Homo sapiens Uncharacterized protein C1orf198 (C1orf198) [Q9H425] (entries 1 to 240 of 480)

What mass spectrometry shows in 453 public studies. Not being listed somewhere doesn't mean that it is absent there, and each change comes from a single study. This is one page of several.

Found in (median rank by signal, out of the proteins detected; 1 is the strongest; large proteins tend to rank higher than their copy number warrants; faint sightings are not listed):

* motor cortex	#220 of 3000 (1 study)
* HFFF2 cells	#590 of 6700 (1 study)
* soleus muscle	#610 of 5800 (1 study)
* glioblastoma	#660 of 6400 (3 studies, 560 to 2600)
* pancreatic stellate cells	#270 of 1000 (1 study)
* iPSC-derived astrocytes (Homo sapiens with JC polyomavirus)	#820 of 7600 (1 study)
* coronary artery smooth muscle cells	#600 of 3600 (2 studies, 590 to 600)
* carotid artery	#490 of 2200 (1 study)
* platelets	#660 of 3500 (5 studies, 150 to 840)
* aortic valve	#700 of 3800 (1 study)
* aortic smooth muscle cells	#860 of 5300 (1 study)
* chorionic villus	#330 of 680 (1 study)
* foreskin fibroblasts	#900 of 4900 (2 studies, 770 to 1000)
* bone marrow mesenchymal stromal cells	#960 of 4800 (2 studies, 560 to 1400)
* CA1 region of hippocampus	#1000 of 5300 (1 study)
* blood platelets	#900 of 3200 (3 studies, 680 to 1300)
* hippocampus	#1000 of 4200 (3 studies, 840 to 1500)
* synovial fibroblasts	#1000 of 4100 (2 studies, 880 to 1200)
* white matter	#980 of 3100 (4 studies, 740 to 3100)
* hepatic stellate cells	#1400 of 6400 (1 study)
* fibroblasts (Homo sapiens with Murine respirovirus)	#1500 of 7300 (1 study)
* osteoblasts	#1500 of 7100 (1 study)
* brain	#1300 of 5100 (3 studies, 1200 to 1800)
* MRC-5 cells	#1400 of 5900 (1 study)
* mesangial cells	#1500 of 6800 (1 study)
* cardiac fibroblasts	#1100 of 3200 (2 studies, 450 to 1700)
* MEL202 R625G-DEG cells	#1700 of 7900 (1 study)
* perirhinal cortex	#1400 of 4900 (1 study)
* fibroblasts	#1600 of 5700 (4 studies, 1000 to 3800)
* MRC-5 cells (Homo sapiens with Simian adenovirus Y25 with Severe acute respiratory syndrome coronavirus 2)	#1600 of 5900 (1 study)
* Hs 578T cells	#1600 of 5500 (1 study)
* myotubes	#1100 of 2500 (1 study)
* glomeruli	#1300 of 3800 (2 studies, 1100 to 1600)
* cancer-associated fibroblasts	#1800 of 6700 (2 studies)
* dermal fibroblasts	#1700 of 5700 (7 studies, 620 to 3600)
* KURAMOCHI cells	#1600 of 5100 (1 study)
* infrarenal aorta	#1100 of 2300 (1 study)
* entorhinal cortex	#1600 of 4800 (1 study)
* PANC-1 and stellate cell co-culture	#1100 of 2200 (1 study)
* iPSC-derived astrocytes	#1900 of 6900 (2 studies, 1400 to 2400)
* BeWo b30 cells	#1500 of 4000 (1 study)
* skin fibroblasts	#1500 of 4300 (8 studies, middle half 1300 to 1800)
* bone marrow stromal cells	#940 of 1600 (1 study)
* iPSC-derived midbrain progenitor cells	#2000 of 6700 (1 study)
* A2780 cells	#2000 of 6100 (4 studies, 1200 to 3900)
* differentiated neurons	#1400 of 3200 (1 study)
* embryoid bodies	#2100 of 7200 (1 study)
* cartilage chondrocytes	#1400 of 3100 (1 study)
* HFFF-TERT fibroblasts	#2100 of 6900 (2 studies, 2000 to 2300)
* DKFZ-BT40 cells	#1900 of 5600 (1 study)
* metastatic pancreatic ductal adenocarcinoma tumor	#2200 of 7000 (1 study)
* glomerulus	#1400 of 2900 (2 studies, 710 to 2100)
* mitral valve	#1400 of 3000 (1 study)
* BT40 cells	#1800 of 4600 (1 study)
* peripheral blood mononuclear cells	#2100 of 6500 (2 studies, 1900 to 2400)
* substantia nigra	#1900 of 5000 (2 studies, 1600 to 2300)
* femoral artery	#1600 of 3600 (1 study)
* HFF-1 cells	#1900 of 4700 (4 studies, 460 to 2100)
* CD4+ T cells	#2400 of 7700 (1 study)
* HFFF-TERT fibroblasts (Homo sapiens with Vaccinia virus)	#2300 of 6900 (2 studies, 2000 to 2600)
* myoblasts	#1600 of 3400 (1 study)
* skin	#2000 of 5200 (3 studies, 1600 to 2500)
* myoblasts (Homo sapiens with Zika virus)	#1600 of 3300 (1 study)
* cortical organoids	#2100 of 5400 (2 studies, 1900 to 2300)
* cultured adipocytes	#2200 of 6000 (1 study)
* neural progenitor cells	#2500 of 7500 (2 studies, 1800 to 3300)
* cardiac organoids	#2400 of 6600 (1 study)
* lung	#2100 of 5300 (6 studies, 1100 to 2900)
* Merkel cell carcinoma xenograft tumor (Homo sapiens with Mus musculus)	#3100 of 11000 (1 study)
* HFFF-TERT fibroblasts (Homo sapiens with human cytomegalovirus)	#2300 of 5800 (1 study)
* thoracic aorta	#2500 of 6800 (1 study)
* olfactory neuroepithelial cells	#1600 of 2900 (1 study)
* spleen	#1700 of 3200 (1 study)
* 22Rv1 cells	#2400 of 6100 (2 studies, 1800 to 3000)
* COR-L24 cells	#2800 of 8500 (1 study)
* HFFF2 cells (Homo sapiens with Human betaherpesvirus 5)	#2500 of 6800 (1 study)
* articular chondrocytes	#2600 of 7200 (1 study)
* HCA2 fibroblasts	#1400 of 2000 (1 study)
* iPSC-derived cardiomyocytes	#2100 of 4600 (6 studies, 1000 to 4600)
* osteosarcoma cells	#2600 of 7100 (1 study)
* adipose-derived stem cells	#1700 of 3100 (1 study)
* Mast97 cells	#2900 of 8700 (1 study)
* dorsolateral prefrontal cortex	#1700 of 2800 (1 study)
* AC16 cells	#2600 of 6500 (2 studies, 2000 to 3200)
* glioblastoma tumor	#1800 of 3100 (1 study)
* kidney tubular epithelial cells	#3100 of 9200 (1 study)
* ABC-1 cells	#1900 of 3300 (1 study)
* myocardium	#2500 of 6000 (1 study)
* MAST109 cells	#3100 of 8700 (1 study)
* iPSC-derived retinal pigment epithelium	#2800 of 7600 (1 study)
* pancreatic tumor	#3000 of 8200 (2 studies, 1900 to 4000)
* temporal cortex	#2400 of 5300 (1 study)
* premotor cortex	#2000 of 3700 (1 study)
* pancreatic neuroendocrine neoplasm	#2800 of 7000 (1 study)
* Caco-2 cells (Homo sapiens with Severe acute respiratory syndrome coronavirus 2)	#2900 of 7400 (1 study)
* cerebral cortex	#2500 of 5600 (3 studies, 1400 to 3800)
* fibroblastic foci	#1700 of 2700 (1 study)
* melanoma tumor	#1800 of 2700 (1 study)
* HFFF-TERT fibroblasts (Homo sapiens with Human betaherpesvirus 5)	#2800 of 7000 (2 studies, 2200 to 3500)
* neuroepithelial stem cells	#1900 of 3200 (1 study)
* SK-N-SH cells (Homo sapiens with Severe acute respiratory syndrome coronavirus 2)	#2300 of 4600 (1 study)
* hTERT RPE-1 cells	#2900 of 7100 (3 studies, 2400 to 2900)
* HFF-1 cells (Homo sapiens with Monkeypox virus)	#1900 of 3000 (1 study)
* valve interstitial cells	#3000 of 7600 (1 study)
* bone marrow mesenchymal progenitor cells	#2000 of 3500 (1 study)
* carotid atherosclerotic plaque	#1900 of 3000 (2 studies, 1000 to 2800)
* germinal vesicle oocytes	#2700 of 6000 (1 study)
* breast tumor	#2700 of 5800 (2 studies, 2300 to 3100)
* ARPE-19 cells	#2900 of 6600 (2 studies, 1800 to 3900)
* cytotrophoblast progenitor cells	#1900 of 2900 (1 study)
* right atrium	#2600 of 5200 (2 studies, 2100 to 3000)
* lung tumor	#2900 of 6800 (2 studies, 2300 to 3600)
* lung adenocarcinoma cells	#3000 of 7100 (2 studies, 2300 to 3700)
* Calu-3 cells	#3100 of 7400 (2 studies, 2600 to 3500)
* RC-K8 cells	#3200 of 7800 (1 study)
* prefrontal cortex	#3300 of 8500 (1 study)
* iPSC-derived neural cells	#3300 of 8300 (1 study)
* 2-cell embryo	#2800 of 6100 (1 study)
* KCNR cells	#3400 of 8700 (1 study)
* gingival fibroblasts (Homo sapiens with Human alphaherpesvirus 1)	#2600 of 5200 (1 study)
* iPSC-derived dopaminergic neurons	#3400 of 8800 (1 study)
* mesenchymal stem cells	#3100 of 7200 (2 studies, 1500 to 4700)
* left atrium	#2700 of 5300 (1 study)
* T-REx-293 cells	#3100 of 7100 (2 studies, 2600 to 3600)
* ovarian tumor	#3200 of 7300 (3 studies, 3100 to 4400)
* BJ-5ta cells	#3000 of 6400 (1 study)
* Flp-In T-REx 293 cells	#3400 of 8300 (1 study)
* high-grade glioma	#2500 of 4600 (1 study)
* iPSC-derived cardiac cells	#3100 of 6800 (1 study)
* synovial membrane	#3100 of 7000 (1 study)
* liver metastasis	#3100 of 7000 (1 study)
* iPSC-derived neuronal cells	#3300 of 7600 (1 study)
* medulloblastoma tumor	#3400 of 8300 (1 study)
* cerebral organoids	#3300 of 7500 (3 studies, 1100 to 4700)
* hematopoietic stem cells	#2200 of 3500 (1 study)
* colon	#2900 of 5800 (2 studies)
* blood	#2200 of 3400 (1 study)
* Caco-2 cells	#3200 of 7100 (2 studies, 2800 to 3600)
* kidney	#3100 of 6400 (1 study)
* midbrain organoids	#3000 of 6300 (1 study)
* pleura	#2900 of 5500 (1 study)
* LS180 cells	#4100 of 11000 (1 study)
* luminal progenitor cells	#3000 of 5800 (1 study)
* Huh7 cells (Homo sapiens with Severe acute respiratory syndrome coronavirus 2)	#3400 of 7600 (1 study)
* sensorimotor cortex	#2200 of 3200 (1 study)
* iPSC-derived myoblasts	#3000 of 5700 (1 study)
* SK-MEL-2 cells	#3200 of 6600 (1 study)
* Flp-In 293 cells	#3500 of 7700 (1 study)
* lentoid bodies	#3700 of 8700 (1 study)
* Calu-3 cells (Homo sapiens with Severe acute respiratory syndrome coronavirus 2)	#3500 of 7400 (3 studies, 2700 to 3600)
* HaCaT cells (Homo sapiens with Human alphaherpesvirus 1)	#3100 of 5800 (1 study)
* SUM159PT cells	#3400 of 6800 (2 studies, 2600 to 4200)
* medulloblastoma	#3600 of 7700 (2 studies, 3400 to 3800)
* GP2d cells	#3200 of 6200 (1 study)
* AC16 cells (Homo sapiens with Severe acute respiratory syndrome coronavirus 2)	#2700 of 4400 (1 study)
* frontal cortex	#3100 of 5500 (2 studies, 2600 to 3500)
* retinal pigment epithelium	#3500 of 7100 (1 study)
* astrocytes (Homo sapiens with Human immunodeficiency virus 1 with Severe acute respiratory syndrome coronavirus 2)	#3100 of 5600 (1 study)
* NB1 cells	#3800 of 8300 (2 studies, 2900 to 4700)
* TIG-3 cells	#3400 of 6700 (1 study)
* GSC456 glioblastoma stem cells	#3500 of 7000 (1 study)
* 293T cells (Homo sapiens with Severe acute respiratory syndrome coronavirus 2)	#3700 of 7600 (1 study)
* interventricular septum	#3100 of 5400 (1 study)
* MDA-MB-468 cells	#4000 of 8800 (2 studies)
* SH-SY5Y cells	#3800 of 8000 (10 studies, middle half 2900 to 4600)
* HEK293T cells	#3600 of 7300 (13 studies, middle half 3000 to 4700)
* U2OS cells	#3600 of 7000 (8 studies, middle half 2900 to 4300)
* pancreatic stroma	#3100 of 5300 (1 study)
* urinary bladder	#2900 of 4600 (1 study)
* Huh7 cells	#3900 of 8200 (5 studies, 3100 to 5400)
* IMR-90 cells	#3800 of 7500 (1 study)
* tumor	#3400 of 6200 (1 study)
* HEK293 cells	#3700 of 7200 (22 studies, middle half 2900 to 4900)
* SNU-C5 cells	#3900 of 8000 (1 study)
* SNU-C5 cells (Homo sapiens with Escherichia coli)	#4200 of 9100 (1 study)
* K029A cells	#3500 of 6300 (1 study)
* THP-1 macrophages	#3700 of 7100 (1 study)
* brainstem	#2800 of 4000 (1 study)
* MD55A3 cells	#3900 of 7700 (1 study)
* 293T cells	#3900 of 7600 (1 study)
* SK-MEL-239 cells	#3100 of 4700 (1 study)
* NT2-D1 cells	#3200 of 5000 (1 study)
* astrocytes (Homo sapiens with Severe acute respiratory syndrome coronavirus 2)	#3400 of 5600 (1 study)
* DAOY cells	#3800 of 7000 (1 study)
* embryonic stem cells	#4300 of 9000 (3 studies, 3400 to 4700)
* OVSAHO cells	#3200 of 5000 (1 study)
* esophagus	#3500 of 6000 (1 study)
* cardiac endothelial cells	#4200 of 8400 (1 study)
* ERα-CALUX cells	#3200 of 4700 (1 study)
* neural stem cells	#4200 of 8400 (2 studies, 3800 to 4600)
* skin organoid epidermis	#3900 of 7100 (1 study)
* exocrine pancreas	#3800 of 6700 (1 study)
* EBC-1 cells	#3900 of 7100 (1 study)
* A375 cells	#4100 of 8000 (3 studies, 2900 to 4500)
* DKFZ-BT66 cells	#3500 of 5700 (1 study)
* BT-474 cells	#4100 of 8000 (2 studies, 4000 to 4300)
* colorectal tumor	#4600 of 10000 (1 study)
* VL-17A cells	#3600 of 6100 (1 study)
* left ventricle	#3500 of 5600 (4 studies, 3000 to 4900)
* astrocytes	#3500 of 5600 (1 study)
* hESC-derived organoids	#4000 of 7200 (1 study)
* NALM-6 cells	#4200 of 8100 (1 study)
* liver	#3200 of 4600 (1 study)
* HFF-1 cells (Homo sapiens with Human betaherpesvirus 5)	#3300 of 5100 (1 study)
* SW480 cells	#4300 of 8200 (4 studies, 3600 to 5400)
* prostate cancer cells	#4600 of 9600 (1 study)
* iPSC-derived neurons	#4300 of 8200 (2 studies)
* adrenal gland	#4000 of 6900 (2 studies, 3700 to 4200)
* NCI-H660 cells	#4600 of 9500 (1 study)
* induced pluripotent stem cells	#4200 of 7800 (11 studies, middle half 3900 to 4600)
* A549 cells	#4300 of 7900 (5 studies, 3800 to 4800)
* blood outgrowth endothelial cells	#4400 of 8300 (1 study)
* SW620 cells	#4000 of 6800 (3 studies, 3600 to 4200)
* PANC-1 cells	#4400 of 8200 (2 studies, 4000 to 4800)
* iPSC-derived endothelial cells	#4000 of 6700 (1 study)
* prostate cancer organoids	#4100 of 7100 (1 study)
* breast	#3900 of 6600 (2 studies, 3500 to 4400)
* kidney tubulointerstitium	#4000 of 6800 (1 study)
* HEK293 Flp-In cells	#4500 of 8400 (1 study)
* MDA-MB-231 cells	#3900 of 6300 (10 studies, middle half 3200 to 4800)
* choroid plexus organoids	#3900 of 6300 (1 study)
* RKO cells	#4100 of 7000 (1 study)
* liver endothelial cells	#4500 of 8400 (1 study)
* endothelial colony forming cells	#4500 of 8300 (1 study)
* Ishikawa cells	#4100 of 6800 (1 study)
* BT-20 cells	#4500 of 8100 (1 study)
* induced neurons	#4300 of 7600 (3 studies, 3800 to 5100)
* MCF7 and T47D cells	#4300 of 7400 (1 study)
* DLD-1 cells	#4700 of 8900 (3 studies, 3100 to 5000)
* OCI-Ly1 cells	#4500 of 7900 (1 study)
* MCF-7 cells	#4300 of 7300 (10 studies, middle half 3500 to 4500)
* LPS141 cells	#4100 of 6600 (1 study)
* dermal microvascular endothelial cells	#4100 of 6700 (2 studies, 3700 to 4600)
* HepG2 cells	#4500 of 8000 (6 studies, 2900 to 5600)
* cancer cell lines	#4400 of 7300 (1 study)
* pancreas	#4000 of 6200 (1 study)
* colon organoids	#4400 of 7500 (1 study)
* LS174T cells	#4000 of 6000 (1 study)
* SK-N-BE(2) cells	#4200 of 6800 (2 studies, 3500 to 5000)
* MIA PaCa-2 cells	#4300 of 7000 (1 study)